== MGAL_10B002301 (40S ribosomal protein S7), Mytilus galloprovincialis ==

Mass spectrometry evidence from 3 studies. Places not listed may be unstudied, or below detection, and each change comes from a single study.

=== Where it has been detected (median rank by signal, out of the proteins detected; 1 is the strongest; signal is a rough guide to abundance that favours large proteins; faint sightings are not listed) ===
* oocytes: #190 of 2700 (1 study)
* gill: #460 of 3600 (1 study)
* hemocytes: #420 of 1100 (1 study)